Title: ZEAMMB73_Zm00001d006439, ATP synthase3 in Zea mays

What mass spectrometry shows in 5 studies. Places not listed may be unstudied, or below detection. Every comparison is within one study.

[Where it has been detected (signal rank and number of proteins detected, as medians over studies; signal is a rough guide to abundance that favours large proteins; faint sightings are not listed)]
- leaf: rank 510 of 1700 (1 study)
- leaf (Zea mays with Bipolaris maydis): rank 330 of 680 (1 study)
- root (Zea mays with Herbaspirillum seropedicae): rank 670 of 1000 (1 study)

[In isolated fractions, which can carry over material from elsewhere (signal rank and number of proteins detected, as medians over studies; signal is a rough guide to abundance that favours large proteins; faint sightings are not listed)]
- leaf, depleted of abundant proteins: rank 370 of 2100 (1 study)
- root, soluble fraction: rank 280 of 1100 (1 study)